== Mus musculus Dehydrogenase/reductase SDR family member 7 (Dhrs7) [Q9CXR1] (entries 1 to 169 of 339) ==

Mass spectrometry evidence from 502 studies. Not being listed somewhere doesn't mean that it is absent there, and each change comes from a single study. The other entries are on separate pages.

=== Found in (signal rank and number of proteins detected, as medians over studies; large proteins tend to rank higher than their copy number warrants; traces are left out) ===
Hoxb8-derived neutrophils  #160 of 3900 (1 study)
cerebral microvessels  #160 of 2300 (1 study)
peritoneal mast cells  #460 of 4700 (1 study)
synovial fluid cells  #390 of 3100 (1 study)
gonadal adipose tissue  #580 of 6400 (1 study)
colon epithelium (Mus musculus with Citrobacter rodentium)  #610 of 6300 (1 study)
adipose tissue  #630 of 6500 (1 study)
peritoneal macrophages  #660 of 6800 (1 study)
Paneth cells (Mus musculus with Salmonella enterica)  #570 of 4600 (1 study)
lung neutrophils  #540 of 4000 (2 studies, 330 to 750)
intestinal crypt (Paneth cell-enriched)  #290 of 1000 (1 study)
bone marrow neutrophils  #600 of 4000 (3 studies, 350 to 1200)
Paneth cells  #640 of 4600 (1 study)
pancreatic cancer organoids  #700 of 5100 (1 study)
brown adipose tissue  #610 of 3800 (12 studies, middle half 420 to 870)
thoracic aorta  #880 of 7900 (1 study)
subcutaneous white adipose tissue  #780 of 6100 (3 studies, 740 to 1100)
pancreas  #890 of 7000 (3 studies, 720 to 1000)
peritoneal exudate cells  #750 of 4700 (1 study)
superior mesenteric artery  #550 of 2400 (1 study)
cardiac outflow tract  #980 of 6200 (1 study)
epididymal white adipose tissue  #920 of 5500 (4 studies, 660 to 1200)
splenic red pulp macrophages  #1000 of 6400 (1 study)
gonadal white adipose tissue  #410 of 1000 (1 study)
paw skin  #1100 of 6900 (2 studies, 850 to 1300)
circle of Willis  #840 of 4000 (1 study)
pancreatic islets  #1000 of 5700 (6 studies, 700 to 1300)
spinal cord macrophages  #1300 of 8400 (1 study)
gonadal white adipocytes  #1200 of 7600 (1 study)
nucleus pulposus  #920 of 4300 (1 study)
fibroblasts  #1300 of 7900 (1 study)
intestinal smooth muscle  #450 of 960 (1 study)
cultured microglia  #1200 of 7000 (1 study)
colon epithelial cells  #1100 of 5800 (4 studies, 1000 to 1400)
subcutaneous adipose tissue  #1200 of 6200 (2 studies, 780 to 1600)
visceral adipose tissue  #1300 of 6300 (2 studies, 790 to 1700)
cardiomyocytes  #990 of 3900 (2 studies, 720 to 1300)
ML-1 cells  #1300 of 7000 (1 study)
hepatocytes  #1300 of 6600 (3 studies, 1200 to 3000)
blood myeloid cells  #1300 of 6000 (1 study)
kidney abscess (Mus musculus with Staphylococcus aureus)  #790 of 2100 (1 study)
cortical thymic epithelial cells  #940 of 2900 (1 study)
submandibular gland  #1100 of 3900 (1 study)
Hoxb8-derived macrophages  #1300 of 5100 (2 studies)
natural killer cells  #1200 of 4600 (1 study)
MIN6 cells  #1300 of 5600 (2 studies)
macrophages  #1300 of 5500 (2 studies, 1100 to 1500)
LLC cells  #1300 of 5500 (1 study)
glomeruli  #1800 of 9700 (1 study)
glomerular endothelial cells  #1200 of 4000 (1 study)
tenocytes  #1500 of 6200 (1 study)
large intestine  #1600 of 7300 (1 study)
lung endothelial cells  #560 of 900 (1 study)
microglia  #1500 of 6000 (9 studies, middle half 1300 to 1800)
preosteoclasts  #1400 of 5600 (1 study)
testis  #1400 of 5500 (8 studies, middle half 1000 to 1700)
heart endothelial cells  #550 of 820 (1 study)
alveolar macrophages  #1200 of 4000 (1 study)
intestinal villus  #620 of 1000 (1 study)
aorta  #1200 of 4000 (4 studies, 1000 to 1600)
lung  #1500 of 5700 (18 studies, middle half 1100 to 1800)
liver endothelial cells  #1300 of 4100 (1 study)
aortic root  #1000 of 2400 (1 study)
brain endothelial cells  #1200 of 3700 (6 studies, 480 to 1600)
kidney glomerulus  #1900 of 8800 (1 study)
small intestine  #1600 of 6000 (2 studies, 1500 to 1800)
bone marrow-derived macrophages  #1600 of 5600 (10 studies, middle half 1300 to 1800)
bone marrow  #1700 of 6200 (3 studies, 1300 to 1800)
soleus muscle  #1500 of 4900 (4 studies, 1300 to 1900)
corpus callosum  #1500 of 5100 (2 studies, 360 to 2700)
lacrimal gland  #820 of 1500 (1 study)
colon (Mus musculus with Citrobacter rodentium)  #1500 of 4700 (1 study)
cecal submucosal edema  #980 of 2100 (1 study)
small intestine epithelium  #1400 of 4200 (2 studies, 1000 to 1800)
intestinal epithelial cells  #1900 of 7300 (1 study)
calvaria  #1500 of 4600 (1 study)
Hoxb8 progenitor cells  #1500 of 4800 (1 study)
left atrium  #1600 of 5300 (2 studies, 1200 to 2100)
Neuro-2a cells  #1600 of 5200 (4 studies, 1300 to 2800)
lymph node fibroblastic reticular cells  #1200 of 2800 (1 study)
alveolar type 2 cells  #1400 of 3700 (1 study)
liver sinusoidal endothelial cells  #1800 of 6500 (1 study)
sciatic nerve  #1900 of 7000 (3 studies, 1500 to 1900)
tendon  #1300 of 3000 (2 studies, 930 to 1600)
intestinal organoids  #1700 of 5300 (2 studies, 1600 to 1800)
liver  #1700 of 5100 (74 studies, middle half 1400 to 2100)
right atrium  #1800 of 5500 (2 studies, 1100 to 2400)
prostate  #1300 of 3100 (2 studies, 1300 to 1400)
abscess interface (Mus musculus with Staphylococcus aureus)  #1100 of 2200 (1 study)
bone marrow monocytes  #1600 of 4100 (1 study)
ovary  #2000 of 6900 (2 studies, 1300 to 2800)
bone marrow-derived dendritic cells  #1300 of 2900 (2 studies)
heart left ventricle  #1700 of 4600 (4 studies, 1300 to 2000)
skeletal muscle fibers  #1100 of 1800 (1 study)
dorsal root ganglion  #2300 of 7900 (3 studies, 1700 to 2600)
pericytes  #1800 of 5000 (1 study)
astrocytes  #2200 of 6800 (2 studies, 920 to 3400)
diaphragm  #2000 of 6100 (1 study)
left ventricle  #1800 of 4800 (5 studies, 1300 to 3100)
IMG microglial cells  #2300 of 7700 (2 studies, 2100 to 2500)
bone marrow-derived dendritic cells (Mus musculus with Murine coronavirus)  #1300 of 2600 (1 study)
Y1 cells  #1500 of 3400 (1 study)
sublingual gland  #1600 of 3900 (1 study)
C2C12 myotubes  #1600 of 3800 (3 studies, 1300 to 2200)
skin  #1400 of 2700 (3 studies, 1100 to 2000)
heart  #1800 of 4400 (22 studies, middle half 1600 to 2200)
forebrain excitatory neurons  #1800 of 4700 (1 study)
intestine  #2300 of 7600 (3 studies, 2300 to 4300)
cancer-associated fibroblasts  #2000 of 5500 (1 study)
skin fibroblasts  #2000 of 5400 (1 study)
marginal zone B cells  #1900 of 4900 (1 study)
splenic marginal zone B cells  #1900 of 4900 (1 study)
right ventricle  #1900 of 4800 (4 studies, 1400 to 2900)
hematopoietic progenitor cells  #2200 of 6600 (1 study)
leukemia stem cells  #2100 of 6100 (2 studies, 1300 to 3000)
spleen  #2200 of 6600 (11 studies, middle half 2100 to 2700)
cerebellum  #2200 of 6300 (6 studies, 1500 to 4500)
Pfa1 embryonic fibroblasts  #1400 of 2800 (1 study)
EpH4 cells  #1200 of 1800 (1 study)
lung tumor  #2100 of 5500 (1 study)
cortical astrocytes  #2200 of 6500 (1 study)
J774A.1 cells  #2100 of 5900 (1 study)
colon  #1700 of 3900 (9 studies, middle half 1400 to 1800)
GT1-7 cells  #1700 of 3700 (1 study)
immortalized macrophages  #2000 of 4900 (1 study)
forearm bone  #2300 of 6400 (1 study)
3T3-L1 adipocytes  #1500 of 3000 (1 study)
B16 cells  #2100 of 5600 (1 study)
stomach  #2500 of 7700 (3 studies, 1600 to 2700)
mesangial cells  #1700 of 3500 (1 study)
cortical GFP-negative cells  #1800 of 3900 (2 studies, 1700 to 1900)
lung fibroblasts  #2400 of 7100 (1 study)
MH22a cells  #2300 of 6300 (1 study)
MutuDC cells  #2300 of 6400 (1 study)
jejunum  #2100 of 5400 (3 studies, 2000 to 2600)
NSC-34 cells  #2300 of 6300 (1 study)
pelvis  #2300 of 6100 (1 study)
retina  #2300 of 6100 (5 studies, 2000 to 3200)
podocytes  #2200 of 5500 (2 studies, 1400 to 3000)
N9 microglia  #2400 of 6300 (1 study)
quadriceps muscle  #2000 of 4700 (2 studies, 1600 to 2400)
neural stem cells  #1900 of 4000 (1 study)
forebrain  #2600 of 7600 (1 study)
ear dermis  #1300 of 2000 (1 study)
gastric epithelial cells  #2000 of 4400 (1 study)
ileum  #2400 of 6100 (1 study)
liver-recruited macrophages  #2100 of 4600 (1 study)
C2C12 cells  #2400 of 6100 (2 studies, 1700 to 3100)
thymus  #2700 of 7900 (2 studies, 2000 to 3400)
muscle-tendon junction  #1800 of 3400 (1 study)
cortex  #2300 of 5400 (2 studies, 1900 to 2600)
proximal colon  #2400 of 5900 (1 study)
tibialis anterior muscle  #1700 of 3000 (1 study)
mixed forebrain culture  #1800 of 3300 (1 study)
pancreatic cancer cells  #2600 of 7100 (1 study)
RAW264.7 cells  #2300 of 5300 (3 studies, 2100 to 2600)
neural retina  #2500 of 6200 (2 studies, 2100 to 2900)
B cells  #2400 of 6000 (3 studies, 2200 to 3100)
thalamus  #3000 of 8800 (1 study)
kidney tubules  #2500 of 6100 (2 studies, 2400 to 2500)
NCU10K cells  #1900 of 3600 (1 study)
naive CD8+ T cells  #2200 of 4700 (2 studies, 2100 to 2300)
femur  #2500 of 6200 (1 study)
CD8+ T cells  #2600 of 6700 (11 studies, middle half 2400 to 3100)
midbrain  #2300 of 5100 (1 study)
LM3 cells  #2500 of 5800 (1 study)
skeletal muscle  #1900 of 3300 (9 studies, middle half 1300 to 2500)
hippocampal neurons  #2800 of 7300 (2 studies, 2400 to 3300)
distal colon  #2600 of 6000 (1 study)